Lipids in microdissected lung airways of female BALB/c control mice, positive-mode LC-MS

Airways were microdissected from the right lung lobes of adult female BALB/c mice by stripping away the surrounding parenchyma. These mice were the controls of an allergic asthma and ozone study: they received intranasal vehicle instead of house dust mite allergen and breathed filtered air. Lipid extracts were analysed by reversed-phase liquid chromatography–mass spectrometry in positive ion mode.

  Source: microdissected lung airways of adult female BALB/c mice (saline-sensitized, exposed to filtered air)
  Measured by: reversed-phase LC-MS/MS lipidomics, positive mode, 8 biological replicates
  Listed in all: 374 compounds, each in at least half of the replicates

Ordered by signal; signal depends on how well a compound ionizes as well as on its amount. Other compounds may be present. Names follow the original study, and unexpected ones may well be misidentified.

| rank | compound | seen in |
| --- | --- | --- |
| 1 | TG 52:3 | 8/8 |
| 2 | TG 52:2 | 8/8 |
| 3 | PC 34:1 | 8/8 |
| 4 | TG 50:2 | 8/8 |
| 5 | PC 36:4 | 8/8 |
| 6 | TG 54:4 | 8/8 |
| 7 | TG 54:3 | 8/8 |
| 8 | PC 34:2 | 8/8 |
| 9 | PC 38:4 | 8/8 |
| 10 | PC 32:1 | 8/8 |
| 11 | SM 34:1;O2 | 8/8 |
| 12 | TG 50:3 | 8/8 |
| 13 | TG 54:2 | 8/8 |
| 14 | TG 54:5 | 8/8 |
| 15 | PC 38:6 | 8/8 |
| 16 | TG 48:1 | 8/8 |
| 17 | TG 52:1 | 8/8 |
| 18 | PC 36:2 | 8/8 |
| 19 | TG 48:2 | 8/8 |
| 20 | PC 30:0 | 8/8 |
| 21 | SM 42:2;O2 | 8/8 |
| 22 | PC 38:5 | 8/8 |
| 23 | SM 36:1;O2 | 8/8 |
| 24 | TG 48:0 | 8/8 |
| 25 | PC 34:0 | 8/8 |
| 26 | PE O-36:4 or PE P-36:5 | 8/8 |
| 27 | TG 56:7 | 8/8 |
| 28 | PC 36:3 | 8/8 |
| 29 | TG 46:1 | 8/8 |
| 30 | SM 40:1;O2 | 8/8 |
| 31 | TG 56:4 | 8/8 |
| 32 | PE 38:4 | 8/8 |
| 33 | SM 42:3;O2 | 8/8 |
| 34 | TG 56:3 | 8/8 |
| 35 | SM 38:1;O2 | 8/8 |
| 36 | PC 40:7 | 8/8 |
| 37 | TG 56:5 | 8/8 |
| 38 | TG 56:6 | 8/8 |
| 39 | SM 34:0;O2 | 8/8 |
| 40 | TG 48:3 | 8/8 |
| 41 | TG 54:6 | 8/8 |
| 42 | PC 40:5 | 8/8 |
| 43 | TG 50:4 | 8/8 |
| 44 | TG 46:0 | 8/8 |
| 45 | TG 52:5 | 8/8 |
| 46 | TG 51:2 | 8/8 |
| 47 | TG 50:0 | 8/8 |
| 48 | TG 54:1 | 8/8 |
| 49 | PS 18:0_22:6 | 8/8 |
| 50 | SM 42:1;O2 | 8/8 |
| 51 | TG 16:0_16:0_22:6 | 8/8 |
| 52 | LPC 16:0 | 8/8 |
| 53 | PS 18:0_18:1 | 8/8 |
| 54 | PE O-38:5 or PE P-38:6 | 8/8 |
| 55 | PC 38:3 | 8/8 |
| 56 | LPC 18:0 | 8/8 |
| 57 | PE 38:6 | 8/8 |
| 58 | TG 53:3 | 8/8 |
| 59 | TG 56:8 | 8/8 |
| 60 | PC 31:0 | 8/8 |
| 61 | TG 53:2 | 8/8 |
| 62 | TG 51:3 | 8/8 |
| 63 | PC 40:4 | 8/8 |
| 64 | TG 49:1 | 8/8 |
| 65 | TG 46:2 | 8/8 |
| 66 | TG 16:0_18:1_18:3;O2 | 8/8 |
| 67 | TG 52:4 | 8/8 |
| 68 | PE P-18:0_22:6 | 8/8 |
| 69 | TG 51:1 | 8/8 |
| 70 | TG 58:8 | 8/8 |
| 71 | Cer 42:2;O2 | 8/8 |
| 72 | TG 44:1 | 8/8 |
| 73 | SM 36:2;O2 | 8/8 |
| 74 | PC 35:1 | 8/8 |
| 75 | Cer 34:1;O2 | 8/8 |
| 76 | PC 33:0 | 8/8 |
| 77 | PC 33:1 | 8/8 |
| 78 | TG 49:2 | 8/8 |
| 79 | PC 36:5 | 8/8 |
| 80 | PE O-34:1 or PE P-34:2 | 8/8 |
| 81 | Cer 42:1;O2 | 8/8 |
| 82 | PC 34:3 | 8/8 |
| 83 | TG 58:9 | 8/8 |
| 84 | TG 53:4 | 8/8 |
| 85 | TG 16:0_16:1_22:6 | 8/8 |
| 86 | TG 44:2 | 8/8 |
| 87 | TG 50:1 | 8/8 |
| 88 | TG 44:0 | 8/8 |
| 89 | TG 55:3 | 8/8 |
| 90 | PE 36:1 | 8/8 |
| 91 | SM 40:2;O2 | 8/8 |
| 92 | DG 34:2 | 8/8 |
| 93 | PS 18:0_22:4 | 8/8 |
| 94 | TG 54:7 | 8/8 |
| 95 | PE P-18:1_22:6 | 8/8 |
| 96 | TG 46:3 | 8/8 |
| 97 | SM 36:0;O2 | 8/8 |
| 98 | SM 41:1;O2 | 8/8 |
| 99 | PE 36:2 | 8/8 |
| 100 | DG 36:3 | 8/8 |
| 101 | DG 34:1 | 8/8 |
| 102 | TG 58:6 | 8/8 |
| 103 | TG 40:1 | 8/8 |
| 104 | SM 38:2;O2 | 8/8 |
| 105 | TG 18:1_19:1_18:2 | 8/8 |
| 106 | DG 18:0_20:4 | 8/8 |
| 107 | PC 32:2 | 8/8 |
| 108 | PI 36:4 | 8/8 |
| 109 | TG 18:0_18:1_22:6 | 8/8 |
| 110 | PE 18:0_22:4 | 8/8 |
| 111 | PS 18:0_20:3 | 8/8 |
| 112 | TG 52:0 | 8/8 |
| 113 | PS 18:0_18:2 | 8/8 |
| 114 | TG 53:1 | 8/8 |
| 115 | SM 34:2;O2 | 8/8 |
| 116 | PC 38:2 | 8/8 |
| 117 | PC 40:8 | 8/8 |
| 118 | PC 37:4 | 8/8 |
| 119 | TG 55:2 | 8/8 |
| 120 | TG 50:5 | 8/8 |
| 121 | Cer 40:1;O2 | 8/8 |
| 122 | TG 58:4 | 8/8 |
| 123 | PC 35:2 | 8/8 |
| 124 | PS 34:1 | 8/8 |
| 125 | TG 42:2 | 8/8 |
| 126 | DG 36:4 | 8/8 |
| 127 | PC 40:6 | 8/8 |
| 128 | TG 58:5 | 8/8 |
| 129 | TG 48:4 | 8/8 |
| 130 | TG 42:1 | 8/8 |
| 131 | SM 37:1;O2 | 8/8 |
| 132 | TG 58:3 | 8/8 |
| 133 | Cer 36:1;O2 | 8/8 |
| 134 | PE 18:0_20:3 | 8/8 |
| 135 | PE P-16:0_18:2 | 8/8 |
| 136 | TG 51:4 | 8/8 |
| 137 | TG 42:0 | 8/8 |
| 138 | PI 38:5 | 8/8 |
| 139 | PC 38:1 | 8/8 |
| 140 | TG 49:3 | 8/8 |
| 141 | CAR 16:0 | 8/8 |
| 142 | DG 32:0 | 8/8 |
| 143 | DG 38:5 | 8/8 |
| 144 | PE P-18:1_22:5 | 8/8 |
| 145 | SM 42:4 | 8/8 |
| 146 | DG 36:2 | 8/8 |
| 147 | TG 15:0_16:0_16:0 | 8/8 |
| 148 | TG 52:6 | 8/8 |
| 149 | PC 39:6 | 8/8 |
| 150 | PC O-37:8 | 8/8 |
| 151 | TG 56:9 | 8/8 |
| 152 | TG 58:2 | 8/8 |
| 153 | TG 19:1_18:2_18:2 | 8/8 |
| 154 | TG 53:5 | 8/8 |
| 155 | TG 56:1 | 8/8 |
| 156 | TG 49:0 | 8/8 |
| 157 | SM 33:1;O2 | 8/8 |
| 158 | TG 42:3 | 8/8 |
| 159 | SM 39:1;O2 | 8/8 |
| 160 | PC 33:2 | 8/8 |
| 161 | PE P-18:2_22:6 | 8/8 |
| 162 | PC 18:0_18:0 | 8/8 |
| 163 | GlcCer 42:1;O2 | 8/8 |
| 164 | PI 38:6 | 8/8 |
| 165 | TG 58:10 | 8/8 |
| 166 | PC 30:1 | 8/8 |
| 167 | PC 16:0_16:0 | 8/8 |
| 168 | PE 40:5 | 8/8 |
| 169 | Nicotinamide | 8/8 |
| 170 | PC 20:4_22:4 | 8/8 |
| 171 | TG 16:0_20:4_22:6 | 8/8 |
| 172 | Cer 38:1;O2 | 8/8 |
| 173 | SM 41:2;O2 | 8/8 |
| 174 | PI 40:5 | 8/8 |
| 175 | TG 16:0_18:1_18:3;O | 8/8 |
| 176 | DG 36:0 | 8/8 |
| 177 | TG 18:1_18:1_22:5 | 8/8 |
| 178 | PE P-17:0_20:4 | 8/8 |
| 179 | PE P-16:0_20:3 | 8/8 |
| 180 | PC 28:0 | 8/8 |
| 181 | PC O-39:8 | 8/8 |
| 182 | DG 36:1 | 8/8 |
| 183 | PG 16:0_20:4 | 8/8 |
| 184 | PC 42:5 | 8/8 |
| 185 | DG 32:1 | 8/8 |
| 186 | PC 38:7 | 8/8 |
| 187 | TG 14:0_15:0_18:2 | 8/8 |
| 188 | TG 55:1 | 8/8 |
| 189 | LPE 18:0 | 8/8 |
| 190 | TG 60:11 | 8/8 |
| 191 | PG 16:0_22:6 | 8/8 |
| 192 | SM 40:0;O2 | 8/8 |
| 193 | Cer 41:1;O2 | 8/8 |
| 194 | PE O-38:8 | 8/8 |
| 195 | Cer 34:0 | 8/8 |
| 196 | DG 16:0_22:6 | 8/8 |
| 197 | GlcCer 18:1;O2/24:1 | 8/8 |
| 198 | DG 41:7 | 8/8 |
| 199 | TG 60:3 | 8/8 |
| 200 | PC 34:4 | 8/8 |
| 201 | PI 40:6 | 8/8 |
| 202 | TG 8:0_18:1_18:2 | 8/8 |
| 203 | SM 38:0;O2 | 8/8 |
| 204 | TG 46:4 | 8/8 |
| 205 | DG 34:0 | 8/8 |
| 206 | TG 60:2 | 8/8 |
| 207 | LPE 16:0 | 8/8 |
| 208 | Inosine | 8/8 |
| 209 | TG 16:0_22:6_22:6 | 8/8 |
| 210 | LPC 18:1 | 8/8 |
| 211 | PC 32:3 | 8/8 |
| 212 | DG 34:3 | 8/8 |
| 213 | PC 42:10 | 8/8 |
| 214 | PS 40:2 | 8/8 |
| 215 | TG 58:1 | 8/8 |
| 216 | PE 36:5 | 8/8 |
| 217 | TG 18:1_18:2_24:6 | 8/8 |
| 218 | PI 36:2 | 8/8 |
| 219 | TG 18:1_20:1_22:6 | 8/8 |
| 220 | TG 60:4 | 8/8 |
| 221 | PS 42:1 | 8/8 |
| 222 | TG 16:0_18:1_18:2;O | 8/8 |
| 223 | TG 14:0_16:1_22:6 | 8/8 |
| 224 | Cholesterol | 8/8 |
| 225 | PI 34:2 | 8/8 |
| 226 | TG 57:2 | 8/8 |
| 227 | SM 42:0;O2 | 8/8 |
| 228 | PC 39:4 | 8/8 |
| 229 | SM 44:2;O2 | 8/8 |
| 230 | SM 32:1;O2 | 8/8 |
| 231 | PC 37:2 | 8/8 |
| 232 | PC 40:1 | 8/8 |
| 233 | GlcCer 18:1;O2/22:0 | 8/8 |
| 234 | TG 40:0 | 8/8 |
| 235 | DG 18:0_22:5 | 8/8 |
| 236 | TG 18:1_19:1_20:1 | 8/8 |
| 237 | TG 18:0_20:4_22:5 | 8/8 |
| 238 | PS 40:5 | 8/8 |
| 239 | DG 43:8 | 8/8 |
| 240 | DG 16:0_22:4 | 8/8 |
| 241 | PC 42:6 | 8/8 |
| 242 | PC 35:3 | 8/8 |
| 243 | PC 35:4 | 8/8 |
| 244 | TG 14:0_15:0_16:0 | 8/8 |
| 245 | TG 16:0_17:0_18:0 | 8/8 |
| 246 | PS 38:6 | 8/8 |
| 247 | PC 42:4 | 8/8 |
| 248 | CAR 18:1 | 8/8 |
| 249 | PC 40:2 | 8/8 |
| 250 | PS 36:4 | 8/8 |
| 251 | PC 42:7 | 8/8 |
| 252 | PE 16:0_16:0 | 8/8 |
| 253 | DG 18:0_22:4 | 8/8 |
| 254 | PC 42:1 | 8/8 |
| 255 | PC 41:6 | 8/8 |
| 256 | PI 40:4 | 8/8 |
| 257 | PC 39:5 | 8/8 |
| 258 | TG 18:1_18:1_18:3;O | 8/8 |
| 259 | LPE 22:6 | 8/8 |
| 260 | TG 15:0_18:1_22:6 | 8/8 |
| 261 | PC 37:3 | 8/8 |
| 262 | DG 43:9 | 8/8 |
| 263 | PC 17:0 | 8/8 |
| 264 | Cer 42:0 | 8/8 |
| 265 | PC 31:1 | 8/8 |
| 266 | Cer 42:4 | 8/8 |
| 267 | LPC 24:0 | 8/8 |
| 268 | HexCer 18:1;O2/20:0 | 8/8 |
| 269 | TG 54:8 | 8/8 |
| 270 | PE P-18:0_20:3 | 8/8 |
| 271 | PS 40:1 | 8/8 |
| 272 | PC 21:4 | 8/8 |
| 273 | PC 36:6 | 8/8 |
| 274 | PC 44:8 | 8/8 |
| 275 | TG 19:1_20:1_18:2 | 8/8 |
| 276 | Cer 44:2 | 8/8 |
| 277 | LPC 20:4 | 8/8 |
| 278 | PC 29:0 | 8/8 |
| 279 | PC 37:5 | 8/8 |
| 280 | HexCer 18:1;O2/16:0 | 8/8 |
| 281 | TG 17:0_18:1_22:6 | 8/8 |
| 282 | PG 32:1 | 8/8 |
| 283 | PE 34:3 | 8/8 |
| 284 | LPC 18:2 | 8/8 |
| 285 | NAE 18:0 | 8/8 |
| 286 | SM 43:2;O2 | 8/8 |
| 287 | PE 39:6 | 8/8 |
| 288 | SM 43:1;O2 | 8/8 |
| 289 | PC 42:2 | 8/8 |
| 290 | PC 37:6 | 8/8 |
| 291 | SM 44:3 | 8/8 |
| 292 | DG 18:0_22:6 | 8/8 |
| 293 | TG 57:1 | 8/8 |
| 294 | PS 40:7 | 8/8 |
| 295 | PI 36:3 | 8/8 |
| 296 | PS 42:2 | 8/8 |
| 297 | PC 40:0 | 8/8 |
| 298 | BMP 44:12 | 8/8 |
| 299 | TG 60:5 | 8/8 |
| 300 | PC 36:1 | 8/8 |
| 301 | TG 60:1 | 8/8 |
| 302 | SM 44:1 | 8/8 |
| 303 | TG 16:0_18:1_18:1;O | 8/8 |
| 304 | PC 35:0 | 8/8 |
| 305 | TG 62:3 | 8/8 |
| 306 | HexCer 18:1;O2/23:0 | 8/8 |
| 307 | TG 59:2 | 8/8 |
| 308 | PC 44:12 | 8/8 |
| 309 | HexCer 18:1;O2/24:2 | 8/8 |
| 310 | PS 32:0 | 8/8 |
| 311 | DG 18:1_22:6 | 8/8 |
| 312 | TG 48:5 | 8/8 |
| 313 | PE 19:1 | 8/8 |
| 314 | LPC 22:0 | 8/8 |
| 315 | PC O-40:3 or PC P-40:4 | 8/8 |
| 316 | TG 9:0_16:0_18:1 | 8/8 |
| 317 | PC 42:9 | 8/8 |
| 318 | PC 44:10 | 8/8 |
| 319 | TG 59:3 | 8/8 |
| 320 | NAE 6:0 | 8/8 |
| 321 | TG 53:0 | 8/8 |
| 322 | LPC 19:0 | 8/8 |
| 323 | PE P-18:0_16:0 | 8/8 |
| 324 | TG 62:2 | 8/8 |
| 325 | PE P-17:0_18:1 | 8/8 |
| 326 | PE P-20:0_22:4 | 8/8 |
| 327 | LPE 22:4 | 8/8 |
| 328 | LPC 20:0 | 8/8 |
| 329 | DG 30:0 | 8/8 |
| 330 | PI 36:1 | 8/8 |
| 331 | PC 42:3 | 8/8 |
| 332 | TG 14:0_18:2_20:5 | 8/8 |
| 333 | LPC 22:6 | 8/8 |
| 334 | PI 38:3 | 8/8 |
| 335 | LPE 18:1 | 8/8 |
| 336 | SM 41:0 | 8/8 |
| 337 | TG 62:4 | 8/8 |
| 338 | PS 34:2 | 8/8 |
| 339 | LPE 22:5 | 8/8 |
| 340 | TG 9:0_16:0_18:2 | 8/8 |
| 341 | TG 18:2_18:3_22:6 | 8/8 |
| 342 | BMP 40:8 | 8/8 |
| 343 | PS 42:4 | 8/8 |
| 344 | PE P-18:2_22:5 | 8/8 |
| 345 | PGPC | 8/8 |
| 346 | PC 44:5 | 8/8 |
| 347 | PE 42:1 | 8/8 |
| 348 | TG 50:6 | 8/8 |
| 349 | HexCer 18:1;O2/18:0 | 8/8 |
| 350 | BMP 42:10 | 8/8 |
| 351 | TG 16:0_25:0_18:1 | 8/8 |
| 352 | LPC 16:1 | 8/8 |
| 353 | TG 16:1_18:2_18:4 | 8/8 |
| 354 | CAR 18:2 | 8/8 |
| 355 | PC O-42:4 or PC P-42:5 | 8/8 |
| 356 | TG 23:0_18:1_20:1 | 8/8 |
| 357 | TG 64:3 | 8/8 |
| 358 | POVPC | 8/8 |
| 359 | TG 64:2 | 8/8 |
| 360 | PC 44:9 | 8/8 |
| 361 | TG 25:0_18:1_18:2 | 8/8 |
| 362 | LPC 14:0 | 8/8 |
| 363 | LPE 18:2 | 8/8 |
| 364 | BMP 44:11 | 8/8 |
| 365 | TG 62:1 | 8/8 |
| 366 | LPC 15:0 | 8/8 |
| 367 | LPC 22:5 | 8/8 |
| 368 | TG 64:4 | 8/8 |
| 369 | LPC 22:4 | 8/8 |
| 370 | LPC 20:3 | 8/8 |
| 371 | CE 22:6 | 7/8 |
| 372 | PC O-42:6 or PC P-42:5 | 8/8 |
| 373 | PC O-44:4 or PC P-44:5 | 8/8 |
| 374 | PC O-44:6 | 6/8 |

Triacylglycerols such as TG 52:3 and TG 52:2 and phosphatidylcholines led by PC 34:1 give the strongest signals, with SM 34:1;O2 the most prominent sphingomyelin. Triacylglycerols ionize very efficiently in positive mode, so their rank here does not mean they outweigh membrane lipids, and blunt dissection may leave some peribronchial tissue attached.